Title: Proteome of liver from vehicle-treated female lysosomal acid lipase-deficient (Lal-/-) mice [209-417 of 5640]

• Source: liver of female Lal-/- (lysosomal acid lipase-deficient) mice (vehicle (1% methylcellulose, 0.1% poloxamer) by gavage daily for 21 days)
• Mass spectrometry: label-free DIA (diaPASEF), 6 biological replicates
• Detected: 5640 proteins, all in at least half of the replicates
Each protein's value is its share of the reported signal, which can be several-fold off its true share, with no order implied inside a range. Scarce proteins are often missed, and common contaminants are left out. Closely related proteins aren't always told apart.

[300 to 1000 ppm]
Abhd14b; Acadl; Acly; Aco1; Acsl1; Acta1; Actn4; Actr2; Akr1c13; Aldh1a7; Aldh1b1; Aldh4a1; Aldh7a1; Aldh8a1; Anpep; Apoe; Arhgdia; Arpc2; Arpc3; Arpc5; Asah1; Asl; Atp1a1; Atp5f1d; Atp5mf; Atp5mg; Atp5pb.
Atp6v0d1; Atp6v1a; Atp6v1h; Basp1; Blvrb; Bphl; C3; Calm1/Calm2/Calm3; Canx; Capza2; Cbr1; Cct6a; Cd63; Cd68; Ces1; Ces2a; Ces2e; Ckb; Cltc; Cmpk1; Col14a1; Col1a1; Col6a2; Coro1c; Cotl1; Cpne3; Cs.
Cth; Ctsz; Cyb5r3; Cyp2d10; Cyp2d26; Cyp3a13; Cyp51a1; Ddt; Ddx39b; Ddx5; Dmgdh; Dpysl2; Echs1; Eef1d; Eef1g; Eif5a; Ephx1; Ephx2; Erp29; Etfa; F13a1; Fabp4; Fdps; Fga; Fgb; Fh; Fmo5.
Fn1; Glul; Gpd1; Gpi; Gsn; Gsto1; H1-0; Haao; Hadh; Hadha; Hexb; Hint2; Hnrnpa3; Hnrnpu; Hp; Hpx; Hsd11b1; Hsd17b13; Hsd17b4; Hsp90aa1; Hspa9; Idh2; Idi1; Ighg2b; Inmt; Iqgap1; Lmf1.
Lmna; Lrrc59; Lum; Lypla1; Lyz2; Mgst1; Mif; Mpc2; Mpeg1; Mtco2; Mthfd1; Mug1; Mvp; Myl12b; Ncl; Ndrg2; Ndufa4; Ndufa6; Nipsnap1; Npc2; Nup85; Pabpc1; Pc; Pcbp1; Pdhb; Pdia4; Pdia6.
Pgam1; Pgm1; Phb1; Phb2; Por; Ppt1; Psma6; Psma7; Psme1; Pzp; Ester hydrolase C11orf54 homolog (Q91V76); Rab11b; Rab14; Rab1a; Rab5c; Rac1; Rack1; Ran; Rap1a; Rdh7; Rhoa; Rnh1; Rpl12; Rpl13; Rpl13a; Rpl18; Rpl19.
Rpl21; Rpl22; Rpl23; Rpl31; Rpl35; Rpl35a; Rpl38; Rpl6; Rplp0; Rpn1; Rps10; Rps14; Rps15a; Rps20; Rps4x; Rps6; Rps6ka3; Rps8; Rpsa; Sar1b; Sardh; Sdhb; Slc25a3; Spr; Sptbn1; Srsf3; St13.
Suclg1; Taldo1; Tgm2; Tkfc; Tmed10; Tpm3; Tpm4; Tpp1; Tst; Ttr; Tubb4b; Ugdh; Ugp2; Uqcrc2; Vcp; Vdac1; Wdr1; Ywhae; Ywhag; Ywhaz.